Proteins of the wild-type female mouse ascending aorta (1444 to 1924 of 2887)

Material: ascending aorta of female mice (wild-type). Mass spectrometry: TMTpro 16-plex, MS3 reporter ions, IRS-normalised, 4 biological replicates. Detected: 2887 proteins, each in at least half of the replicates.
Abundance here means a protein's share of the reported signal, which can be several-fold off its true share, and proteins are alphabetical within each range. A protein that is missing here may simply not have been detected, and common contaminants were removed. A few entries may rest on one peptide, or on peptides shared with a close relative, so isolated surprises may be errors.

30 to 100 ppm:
Abcb7 (Iron-sulfur clusters transporter ABCB7, mitochondrial); Acad8 (Isobutyryl-CoA dehydrogenase, mitochondrial); Acin1 (Apoptotic chromatin condensation inducer in the nucleus); Actr10 (Actin-related protein 10); Adamtsl5 (ADAMTS-like 5); Adss2 (Adenylosuccinate synthetase isozyme 2); Agpat2 (1-acyl-sn-glycerol-3-phosphate acyltransferase beta); Agpat3 (1-acyl-sn-glycerol-3-phosphate acyltransferase gamma); Aip (AH receptor-interacting protein); Aldh9a1 (4-trimethylaminobutyraldehyde dehydrogenase); Alox12 (Polyunsaturated fatty acid lipoxygenase ALOX12); Ano1 (Anoctamin-1); Anp32a (Acidic leucine-rich nuclear phosphoprotein 32 family member A); Ap1m1 (AP-1 complex subunit mu-1); Apip (Methylthioribulose-1-phosphate dehydratase); Arhgef1 (Rho guanine nucleotide exchange factor 1); Arhgef17 (Rho guanine nucleotide exchange factor 17); Atg7 (Ubiquitin-like modifier-activating enzyme ATG7); Atp6v1a (V-type proton ATPase catalytic subunit A); Atp6v1c1 (V-type proton ATPase subunit C 1); Avil (Advillin); Axl (Tyrosine-protein kinase receptor UFO); Bckdk (Branched-chain alpha-ketoacid dehydrogenase kinase); Bpnt2 (Golgi-resident adenosine 3',5'-bisphosphate 3'-phosphatase); Ca3 (Carbonic anhydrase 3); Ccdc47 (PAT complex subunit CCDC47); Cd2ap (CD2-associated protein); Cdc23 (Cell division cycle protein 23 homolog); Cisd2 (CDGSH iron-sulfur domain-containing protein 2); Clptm1 (Putative lipid scramblase CLPTM1).
Cmpk1 (UMP-CMP kinase); Cnot1 (CCR4-NOT transcription complex subunit 1); Col4a3 (Collagen alpha-3(IV) chain); Col5a3 (Collagen type V alpha 3 chain); Copg2 (Coatomer subunit gamma-2); Cox5b (Cytochrome c oxidase subunit 5B, mitochondrial); Csnk2a2 (Casein kinase II subunit alpha'); Daam1 (Disheveled-associated activator of morphogenesis 1); Dact3 (Dapper homolog 3); Dnajb1 (DnaJ homolog subfamily B member 1); Dnajb11 (DnaJ homolog subfamily B member 11); Dnajc10 (DnaJ homolog subfamily C member 10); Dock1 (Dedicator of cytokinesis protein 1); Ecpas (Proteasome adapter and scaffold protein ECM29); Efhd1 (EF-hand domain-containing protein D1); Efhd2 (EF-hand domain-containing protein D2); Efr3a (Protein EFR3 homolog A); Eif3d (Eukaryotic translation initiation factor 3 subunit D); Eif3f (Eukaryotic translation initiation factor 3 subunit F); Emc8 (ER membrane protein complex subunit 8); Emilin2 (EMILIN-2); Enpep (Glutamyl aminopeptidase); Erap1 (Endoplasmic reticulum aminopeptidase 1); Exoc1 (Exocyst complex component 1); Exoc4 (Exocyst complex component 4); Exoc8 (Exocyst complex component 8); Fam114a1 (Protein Noxp20); Fbn2 (Fibrillin-2); Filip1 (Filamin-A-interacting protein 1); Fkbp8 (Peptidyl-prolyl cis-trans isomerase FKBP8).
Fn3krp (Ketosamine-3-kinase); Fry (Protein furry homolog); Fryl (FRY-like transcription coactivator); Fxr1 (RNA-binding protein FXR1); Galk1 (Galactokinase); Gars1 (Glycine--tRNA ligase); Gcdh (Glutaryl-CoA dehydrogenase, mitochondrial); Glrx3 (Glutaredoxin-3); Golgb1 (Golgi autoantigen, golgin subfamily b, macrogolgin 1); Gp1ba (Platelet glycoprotein Ib alpha chain); Gp1bb (Platelet glycoprotein Ib beta chain); Gps1 (COP9 signalosome complex subunit 1); Gpx7 (Glutathione peroxidase 7); Gsr (Glutathione reductase, mitochondrial); Gstm5 (Glutathione S-transferase Mu 5); Gstz1 (Maleylacetoacetate isomerase); Gtpbp1 (GTP-binding protein 1); Hcfc1 (Host cell factor 1); Hmgcs2 (Hydroxymethylglutaryl-CoA synthase, mitochondrial); Hmgn3 (High mobility group nucleosome-binding domain-containing protein 3); Hmox2 (Heme oxygenase 2); Hnrnph2 (Heterogeneous nuclear ribonucleoprotein H2); Hpcal1 (Hippocalcin-like protein 1); Hsdl1 (Inactive hydroxysteroid dehydrogenase-like protein 1); Hsdl2 (Hydroxysteroid dehydrogenase-like protein 2); Hspa12b (Heat shock 70 kDa protein 12B); Hspb8 (Heat shock protein beta-8); Inpp4a (Inositol polyphosphate-4-phosphatase type I A); Kank1 (KN motif and ankyrin repeat domains 1); Kcnmb1 (Calcium-activated potassium channel subunit beta-1).
Kctd10 (BTB/POZ domain-containing adapter for CUL3-mediated RhoA degradation protein 3); Khdrbs1 (KH domain-containing, RNA-binding, signal transduction-associated protein 1); Lclat1 (Lysocardiolipin acyltransferase 1); Lman1 (Protein ERGIC-53); Lman2l (VIP36-like protein); Lmf2 (Lipase maturation factor 2); Lpcat3 (Lysophospholipid acyltransferase 5); Man2c1 (Alpha-mannosidase 2C1); Manf (Mesencephalic astrocyte-derived neurotrophic factor); Map2k1 (Dual specificity mitogen-activated protein kinase kinase 1); Map3k20 (Mitogen-activated protein kinase kinase kinase 20); Mars1 (Methionine--tRNA ligase, cytoplasmic); Mbl2 (Mannose-binding protein C); Mgll (Monoglyceride lipase); Mgst1 (Microsomal glutathione S-transferase 1); Mmut (Methylmalonyl-CoA mutase, mitochondrial); Mogs (Mannosyl-oligosaccharide glucosidase); Mpv17 (Mitochondrial inner membrane protein Mpv17); Msi2 (RNA-binding protein Musashi homolog 2); Mtnd1 (NADH-ubiquinone oxidoreductase chain 1); Mtnd4 (NADH-ubiquinone oxidoreductase chain 4); Mtx1 (Metaxin-1); Myef2 (Myelin expression factor 2); Naga (Alpha-N-acetylgalactosaminidase); Ndrg1 (Protein NDRG1); Ndufb6 (NADH dehydrogenase [ubiquinone] 1 beta subcomplex subunit 6); Ndufv2 (NADH dehydrogenase [ubiquinone] flavoprotein 2, mitochondrial); Nes (Nestin); Nfic (Nuclear factor 1 C-type); Ngef (Ephexin-1).
Nipsnap3b (Protein NipSnap homolog 3B); Nme1 (Nucleoside diphosphate kinase A); Nop58 (Nucleolar protein 58); Nudc (Nuclear migration protein nudC); Osbpl3 (Oxysterol-binding protein-related protein 3); P4ha1 (Prolyl 4-hydroxylase subunit alpha-1); Papln (Papilin); Pdhx (Pyruvate dehydrogenase protein X component, mitochondrial); Pdxdc1 (Pyridoxal-dependent decarboxylase domain-containing protein 1); Pi16 (Peptidase inhibitor 16); Pitpna (Phosphatidylinositol transfer protein alpha isoform); Pkn2 (Serine/threonine-protein kinase N2); Plaa (Phospholipase A-2-activating protein); Plekho2 (Pleckstrin homology domain-containing family O member 2); Plpbp (Pyridoxal phosphate homeostasis protein); Plpp3 (Phospholipid phosphatase 3); Plxdc2 (Plexin domain-containing protein 2); Pofut2 (GDP-fucose protein O-fucosyltransferase 2); Ppp2r5a (Serine/threonine-protein phosphatase 2A 56 kDa regulatory subunit alpha isoform); Praf2 (PRA1 family protein 2); Prep (Prolyl endopeptidase); Prpsap1 (Phosphoribosyl pyrophosphate synthase-associated protein 1); Prrc1 (Protein PRRC1); Ptbp2 (Polypyrimidine tract-binding protein 2); Ptpra (Receptor-type tyrosine-protein phosphatase alpha); Pxn (Paxillin); Rab22a (Ras-related protein Rab-22A); Rab34 (Ras-related protein Rab-34); Rab3gap2 (Rab3 GTPase-activating protein non-catalytic subunit); Ranbp1 (Ran-specific GTPase-activating protein).
Rap1gds1 (Rap1 GTPase-GDP dissociation stimulator 1); Rbbp7 (Histone-binding protein RBBP7); Rbm39 (RNA-binding protein 39); Rbpms (RNA-binding protein with multiple splicing); Rexo2 (Oligoribonuclease, mitochondrial); Rftn2 (Raftlin-2); Rhag (Ammonium transporter Rh type A); Rhot1 (Mitochondrial Rho GTPase 1); Rmdn3 (Regulator of microtubule dynamics protein 3); Rpl37a (Large ribosomal subunit protein eL43); Rps21 (Small ribosomal subunit protein eS21); Rps28 (Small ribosomal subunit protein eS28); Rptor (Regulatory-associated protein of mTOR); Rrad (GTP-binding protein RAD); S100a13 (Protein S100-A13); Sbds (Ribosome maturation protein SBDS); Scara3 (Scavenger receptor class A member 3); Scp2 (Sterol carrier protein 2); Sdr39u1 (Epimerase family protein SDR39U1); Sec13 (Protein SEC13 homolog); Sec23ip (SEC23-interacting protein); Sec62 (Translocation protein SEC62); Serbp1 (SERPINE1 mRNA-binding protein 1); Serpind1 (Heparin cofactor 2); Serpinf2 (Alpha-2-antiplasmin); Set (Protein SET); Sf3a1 (Splicing factor 3A subunit 1); Skic8 (Superkiller complex protein 8); Slc16a1 (Monocarboxylate transporter 1); Slc29a1 (Equilibrative nucleoside transporter 1).
Slc3a2 (Amino acid transporter heavy chain SLC3A2); Slc43a1 (Large neutral amino acids transporter small subunit 3); Smarce1 (SWI/SNF-related matrix-associated actin-dependent regulator of chromatin subfamily E member 1); Sncg (Gamma-synuclein); Snrnp70 (U1 small nuclear ribonucleoprotein 70 kDa); Snrpe (Small nuclear ribonucleoprotein E); Spag9 (C-Jun-amino-terminal kinase-interacting protein 4); Srprb (Signal recognition particle receptor subunit beta); Stbd1 (Starch-binding domain-containing protein 1); Strn3 (Striatin-3); Stx7 (Syntaxin-7); Sub1 (Activated RNA polymerase II transcriptional coactivator p15); Sugt1 (Protein SGT1 homolog); Supt5h (Transcription elongation factor SPT5); Syne2 (Nesprin-2); Synm (Synemin); Tapt1 (Transmembrane anterior posterior transformation protein 1); Tbc1d1 (TBC1 domain family member 1); Tbcel (Tubulin-specific chaperone cofactor E-like protein); Tcerg1 (Transcription elongation regulator 1); Tln2 (Talin-2); Tmem65 (Transmembrane protein 65); Tmtc3 (Protein O-mannosyl-transferase TMTC3); Tmx4 (Thioredoxin-related transmembrane protein 4); Tpp2 (Tripeptidyl-peptidase 2); Tsn (Translin); Txnrd1 (Thioredoxin reductase 1, cytoplasmic); Uba2 (SUMO-activating enzyme subunit 2); Ube2l3 (Ubiquitin-conjugating enzyme E2 L3); Ubxn4 (UBX domain-containing protein 4).
Ufl1 (E3 UFM1-protein ligase 1); Usp14 (Ubiquitin carboxyl-terminal hydrolase 14); Usp7 (Ubiquitin carboxyl-terminal hydrolase 7); Vcam1 (Vascular cell adhesion protein 1); Vps26b (Vacuolar protein sorting-associated protein 26B); Wfs1 (Wolframin).

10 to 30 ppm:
Ablim1 (Actin-binding LIM protein 1); Acaca (Acetyl-CoA carboxylase 1); Acbd3 (Golgi resident protein GCP60); Acp1 (Low molecular weight phosphotyrosine protein phosphatase); Acsf2 (Medium-chain acyl-CoA ligase ACSF2, mitochondrial); Acsl4 (Long-chain-fatty-acid--CoA ligase 4); Adam10 (Disintegrin and metalloproteinase domain-containing protein 10); Adamtsl4 (ADAMTS-like protein 4); Add1 (Alpha-adducin); Adh1 (Alcohol dehydrogenase 1); Adrm1 (Proteasomal ubiquitin receptor ADRM1); Akr1b10 (Aldo-keto reductase family 1, member B10 (aldose reductase)); Akr1e2 (1,5-anhydro-D-fructose reductase); Akr7a2 (Aflatoxin B1 aldehyde reductase member 2); Aldh18a1 (Delta-1-pyrroline-5-carboxylate synthase); Alg5 (Dolichyl-phosphate beta-glucosyltransferase); Angptl2 (Angiopoietin-related protein 2); Anp32b (Acidic leucine-rich nuclear phosphoprotein 32 family member B); Anp32e (Acidic leucine-rich nuclear phosphoprotein 32 family member E); Antxr2 (Anthrax toxin receptor 2); Api5 (Apoptosis inhibitor 5); Arfip1 (Arfaptin-1); Arhgef12 (Rho guanine nucleotide exchange factor 12); Arl1 (ADP-ribosylation factor-like protein 1); Arl3 (ADP-ribosylation factor-like protein 3); Asah1 (Acid ceramidase); Atl2 (Atlastin-2).
Atp6v1b2 (V-type proton ATPase subunit B, brain isoform); Atp6v1e1 (V-type proton ATPase subunit E 1); Bag2 (BAG family molecular chaperone regulator 2); Bckdha (2-oxoisovalerate dehydrogenase subunit alpha, mitochondrial); Bckdhb (2-oxoisovalerate dehydrogenase subunit beta, mitochondrial); Blvrb (Flavin reductase (NADPH)); Bmp3 (Bone morphogenetic protein 3); C1qbp (Complement component 1 Q subcomponent-binding protein, mitochondrial); Caprin1 (Caprin-1); Card19 (Caspase recruitment domain-containing protein 19); Cbr4 (3-oxoacyl-[acyl-carrier-protein] reductase); Ccdc88a (Girdin); Ces2g (Carboxylic ester hydrolase); Chmp2b (Charged multivesicular body protein 2b); Chmp3 (Charged multivesicular body protein 3); Cmas (N-acylneuraminate cytidylyltransferase); Colec12 (Collectin-12); Cops3 (COP9 signalosome complex subunit 3); Cops7a (COP9 signalosome complex subunit 7a); Creld1 (Protein disulfide isomerase Creld1); Cryab (Alpha-crystallin B chain); Csde1 (Cold shock domain-containing protein E1); Csnk2b (Casein kinase II subunit beta); Cstb (Cystatin-B); Ctnna1 (Catenin alpha-1); Ctnna3 (Catenin alpha-3); Ctnnal1 (Alpha-catulin).
Ctps1 (CTP synthase 1); Cul5 (Cullin-5); Dbnl (Drebrin-like protein); Dcps (m7GpppX diphosphatase); Dctn3 (Dynactin subunit 3); Ddi2 (Protein DDI1 homolog 2); Dhrs7b (Dehydrogenase/reductase SDR family member 7B); Diaph2 (Protein diaphanous homolog 2); Dip2c (Disco-interacting protein 2 homolog C); Dkc1 (H/ACA ribonucleoprotein complex subunit DKC1); Dlgap4 (Disks large-associated protein 4); Dnajc13 (DnaJ heat shock protein family (Hsp40) member C13); Dnajc19 (Mitochondrial import inner membrane translocase subunit TIM14); Dnajc5 (DnaJ homolog subfamily C member 5); Dpp4 (Dipeptidyl peptidase 4); Drg2 (Developmentally-regulated GTP-binding protein 2); Eif4h (Eukaryotic translation initiation factor 4H); Elob (Elongin-B); Eps15l1 (Epidermal growth factor receptor substrate 15-like 1); Exoc7 (Exocyst complex component 7); Exosc5 (Exosome complex component RRP46); F2 (Prothrombin); Fam98a (Protein FAM98A); Fam98b (Protein FAM98B); Farsa (Phenylalanine--tRNA ligase alpha subunit); Fat1 (FAT atypical cadherin 1); Fbxo30 (F-box only protein 30).
Fcho2 (F-BAR domain only protein 2); Fdxr (NADPH:adrenodoxin oxidoreductase, mitochondrial); Fmnl3 (Formin-like protein 3); Fmr1 (Fragile X messenger ribonucleoprotein 1); Fndc1 (Fibronectin type III domain-containing 1); Frmpd1 (FERM and PDZ domain-containing protein 1); Fubp1 (Far upstream element-binding protein 1); Gar1 (H/ACA ribonucleoprotein complex subunit 1); Gas6 (Growth arrest-specific protein 6); Gask1b (Golgi-associated kinase 1B); Gbf1 (Golgi-specific brefeldin A-resistance guanine nucleotide exchange factor 1); Gbp2 (Guanylate-binding protein 2); Glipr2 (Golgi-associated plant pathogenesis-related protein 1); Glo1 (Lactoylglutathione lyase); Glyr1 (Cytokine-like nuclear factor N-PAC); Gmppb (Mannose-1-phosphate guanylyltransferase catalytic subunit beta); Gmpr2 (GMP reductase 2); Gmps (GMP synthase [glutamine-hydrolyzing]); Gnpda2 (Glucosamine-6-phosphate deaminase 2); Gsdma (Gasdermin-A); Gsk3b (Glycogen synthase kinase-3 beta); Gstm7 (Glutathione S-transferase Mu 7); Gtf2i (General transcription factor II-I); Gulp1 (PTB domain-containing engulfment adapter protein 1); H2-K1 (H-2 class I histocompatibility antigen, K-B alpha chain); H3c1 (Histone H3.1); Hacd3 (Very-long-chain (3R)-3-hydroxyacyl-CoA dehydratase 3).
Hdac1 (Histone deacetylase 1); Hdhd2 (Haloacid dehalogenase-like hydrolase domain-containing protein 2); Hibch (3-hydroxyisobutyryl-CoA hydrolase, mitochondrial); Hip1r (Huntingtin-interacting protein 1-related protein); Hmgcl (Hydroxymethylglutaryl-CoA lyase, mitochondrial); Hnrnpa0 (Heterogeneous nuclear ribonucleoprotein A0); Hnrnph1 (Heterogeneous nuclear ribonucleoprotein H); Hnrnpll (Heterogeneous nuclear ribonucleoprotein L-like); Igf2r (Cation-independent mannose-6-phosphate receptor); Ilvbl (2-hydroxyacyl-CoA lyase 2); Ipo9 (Importin-9); Iqsec1 (IQ motif and SEC7 domain-containing protein 1); Irgm1 (Immunity-related GTPase family M protein 1); Islr (Immunoglobulin superfamily containing leucine-rich repeat protein); Itch (E3 ubiquitin-protein ligase Itchy); Itm2b (Integral membrane protein 2B); Itsn1 (Intersectin-1); Kras (GTPase KRas); L3hypdh (Trans-L-3-hydroxyproline dehydratase); Lancl2 (LanC-like protein 2); Limch1 (LIM and calponin homology domains-containing protein 1); Ltbp2 (Latent-transforming growth factor beta-binding protein 2); Maip1 (m-AAA protease-interacting protein 1, mitochondrial); Map1lc3a (Microtubule-associated protein 1 light chain 3 alpha); Mbl1 (Mannose-binding protein A); Mcu (Calcium uniporter protein, mitochondrial); Mertk (Tyrosine-protein kinase Mer).
Mpst (3-mercaptopyruvate sulfurtransferase); Mrc2 (C-type mannose receptor 2); Msra (Mitochondrial peptide methionine sulfoxide reductase); Mta1 (Metastasis-associated protein MTA1); Mtco1 (Cytochrome c oxidase subunit 1); Mtnd5 (NADH-ubiquinone oxidoreductase chain 5); Mtrex (Exosome RNA helicase MTR4); Mtus2 (Microtubule-associated tumor suppressor candidate 2 homolog); Myh14 (Myosin-14); Myo18a (Unconventional myosin-XVIIIa); Myo9b (Unconventional myosin-IXb); Nap1l4 (Nucleosome assembly protein 1-like 4); Napa (Alpha-soluble NSF attachment protein); Napg (Gamma-soluble NSF attachment protein); Ncstn (Nicastrin); Ndufa5 (NADH dehydrogenase [ubiquinone] 1 alpha subcomplex subunit 5); Ndufaf4 (NADH dehydrogenase [ubiquinone] 1 alpha subcomplex assembly factor 4); Ndufs5 (NADH dehydrogenase [ubiquinone] iron-sulfur protein 5); Ndufs6 (NADH dehydrogenase [ubiquinone] iron-sulfur protein 6, mitochondrial); Nek7 (Serine/threonine-protein kinase Nek7); Nif3l1 (NIF3-like protein 1); Nucb2 (Nucleobindin-2); Nup205 (Nucleoporin 205); Ociad1 (OCIA domain-containing protein 1); Oplah (5-oxoprolinase); Ostf1 (Osteoclast-stimulating factor 1); P03987 (Ig gamma-3 chain C region).
Pabpc4 (Polyadenylate-binding protein); Palm (Paralemmin-1); Pals2 (Protein PALS2); Pde12 (2',5'-phosphodiesterase 12); Pdia5 (Protein disulfide-isomerase A5); Pgp (Glycerol-3-phosphate phosphatase); Phldb1 (Pleckstrin homology-like domain family B member 1); Plcb3 (1-phosphatidylinositol 4,5-bisphosphate phosphodiesterase beta-3); Plin3 (Perilipin-3); Plod1 (Procollagen-lysine,2-oxoglutarate 5-dioxygenase 1); Plscr3 (Phospholipid scramblase 3); Plvap (Plasmalemma vesicle-associated protein); Ppfibp1 (Liprin-beta-1); Ppm1a (Protein phosphatase 1A); Ppt1 (Palmitoyl-protein thioesterase 1); Prkca (Protein kinase C alpha type); Psap (Prosaposin); Psma2 (Proteasome subunit alpha type-2); Psmd8 (26S proteasome non-ATPase regulatory subunit 8); Psmd9 (26S proteasome non-ATPase regulatory subunit 9); Ptgfrn (Prostaglandin F2 receptor negative regulator); Ptpn1 (Tyrosine-protein phosphatase non-receptor type 1); Ptprz1 (Receptor-type tyrosine-protein phosphatase zeta); Ptrh2 (Peptidyl-tRNA hydrolase 2, mitochondrial); Q8C3W1 (Uncharacterized protein C1orf198 homolog); Rab27b (Ras-related protein Rab-27B); Rab8b (Ras-related protein Rab-8B).
Rae1 (mRNA export factor); Rbm25 (RNA-binding protein 25); Rcn2 (Reticulocalbin-2); Ripk1 (Receptor-interacting serine/threonine-protein kinase 1); Rmdn1 (Regulator of microtubule dynamics protein 1); Rnase4 (Ribonuclease 4); Rnpep (Aminopeptidase B); Rp2 (Protein XRP2); Rpl38 (Large ribosomal subunit protein eL38); Rtn2 (Reticulon-2); Rusf1 (RUS family member 1); S100a4 (Protein S100-A4); Sacs (Sacsin); Sae1 (SUMO-activating enzyme subunit 1); Safb (Scaffold attachment factor B1); Samhd1 (Deoxynucleoside triphosphate triphosphohydrolase SAMHD1); Scara5 (Scavenger receptor class A member 5); Sec24b (Sec24-related gene family, member B (S. cerevisiae)); Serping1 (Plasma protease C1 inhibitor); Setd3 (Actin-histidine N-methyltransferase); Sf1 (Splicing factor 1); Sfrp2 (Secreted frizzled-related protein 2); Sgpl1 (Sphingosine-1-phosphate lyase 1); Sin3a (Paired amphipathic helix protein Sin3a); Sirt2 (NAD-dependent protein deacetylase sirtuin-2); Skp1 (S-phase kinase-associated protein 1); Slc2a1 (Solute carrier family 2, facilitated glucose transporter member 1).
Slc8a2 (Sodium/calcium exchanger 2); Smarcc2 (SWI/SNF complex subunit SMARCC2); Smpdl3b (Acid sphingomyelinase-like phosphodiesterase 3b); Snf8 (Vacuolar-sorting protein SNF8); Snx5 (Sorting nexin-5); Spcs1 (Signal peptidase complex subunit 1); Srpra (Signal recognition particle receptor subunit alpha); Srsf2 (Serine/arginine-rich splicing factor 2); Srsf3 (Serine/arginine-rich splicing factor 3); Srsf4 (Serine/arginine-rich splicing factor 4); Srsf6 (Serine/arginine-rich splicing factor 6); Srsf7 (Serine/arginine-rich splicing factor 7); Sspn (Sarcospan); Stat5a (Signal transducer and activator of transcription 5A); Stat6 (Signal transducer and transcription activator 6); Stoml2 (Stomatin-like protein 2, mitochondrial); Ston1 (Stonin-1); Sts (Steryl-sulfatase); Stub1 (E3 ubiquitin-protein ligase CHIP); Stx4 (Syntaxin-4); Tesl1 (Testin); Tfg (TFG protein); Thbd (Thrombomodulin); Thy1 (Thy-1 membrane glycoprotein); Thyn1 (Thymocyte nuclear protein 1); Tmx2 (Thioredoxin-related transmembrane protein 2); Tns3 (Tensin-3).
Tollip (Toll-interacting protein); Tomm20 (Mitochondrial import receptor subunit TOM20 homolog); Tpm3 (Tropomyosin alpha-3 chain); Tpsb2 (Tryptase beta-2); Trak2 (Trafficking protein, kinesin-binding 2); Trappc4 (Trafficking protein particle complex subunit 4); Trnt1 (CCA tRNA nucleotidyltransferase 1, mitochondrial); Ttc7b (Tetratricopeptide repeat protein 7B); Tubb1 (Tubulin beta-1 chain); Tusc3 (Dolichyl-diphosphooligosaccharide--protein glycosyltransferase subunit TUSC3); Ube2m (NEDD8-conjugating enzyme Ubc12); Ubqln2 (Ubiquilin-2); Ufd1 (Ubiquitin recognition factor in ER-associated degradation protein 1); Vkorc1l1 (Vitamin K epoxide reductase complex subunit 1-like protein 1); Vps13c (Intermembrane lipid transfer protein VPS13C); Vps4b (Vacuolar protein sorting-associated protein 4B); Wars1 (Tryptophan--tRNA ligase, cytoplasmic); Wasf2 (Actin-binding protein WASF2); Wdr82 (WD repeat-containing protein 82); Xpnpep1 (Xaa-Pro aminopeptidase 1); Xpr1 (Solute carrier family 53 member 1); Ythdf3 (YTH domain-containing family protein 3).